SAOUHSC_00634 – ABC transporter, substrate-binding protein, putative, Staphylococcus aureus

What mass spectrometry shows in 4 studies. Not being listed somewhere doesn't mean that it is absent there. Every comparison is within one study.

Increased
* sorafenib-resistant isolate (1st) vs wild type — Staphylococcus aureus NCTC 8325 cells grown in B medium — 1.6-fold (n=4)
* sorafenib-resistant isolate (2nd) vs wild type — Staphylococcus aureus NCTC 8325 cells grown in B medium — 1.6-fold (n=4)
* sorafenib-resistant isolate (3rd) vs wild type — Staphylococcus aureus NCTC 8325 cells grown in B medium — 1.6-fold (n=4)
* A549 cell infection environment vs TSB medium — ciprofloxacin-resistant Staphylococcus aureus (strain NCTC 8325 background) — 5.1-fold (n=3)
* A549 cell infection environment vs TSB medium — ciprofloxacin-sensitive Staphylococcus aureus (strain NCTC 8325 background) — 2.1-fold (n=3)
* monensin-resistant mutant 2 vs susceptible parent strain — Staphylococcus aureus USA300 JE2 strains grown in Mueller-Hinton broth — 1.8-fold (n=2)
* monensin-resistant mutant 4 vs susceptible parent strain — Staphylococcus aureus USA300 JE2 strains grown in Mueller-Hinton broth — 2-fold (n=2)

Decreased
* stp deletion vs wild type — Staphylococcus aureus cultures exposed to acidic DMEM — 2-fold (n=4)
* ciprofloxacin-resistant vs ciprofloxacin-sensitive strain, both in TSB medium — ciprofloxacin-resistant Staphylococcus aureus (strain NCTC 8325 background) vs ciprofloxacin-sensitive Staphylococcus aureus (strain NCTC 8325 background) — 3-fold (n=3)